# Beta-ketoadipyl-CoA thiolase (BP2759) in Bordetella pertussis [Q7VVB8]

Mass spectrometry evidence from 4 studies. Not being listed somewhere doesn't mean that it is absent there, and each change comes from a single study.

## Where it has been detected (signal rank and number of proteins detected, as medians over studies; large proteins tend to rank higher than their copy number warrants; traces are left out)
  cultured cells: #790 of 1500 (3 studies, 690 to 1200)

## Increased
  hfq deletion vs wild type, both in iron-depleted medium [Bordetella pertussis Tohama I cultured in Steiner-Scholte medium]: 110x (n=4)
  iron-depleted vs iron-replete medium, hfq mutant [Bordetella pertussis Tohama I cultured in Steiner-Scholte medium]: quantified only in hfq mutant iron-depleted (n=4)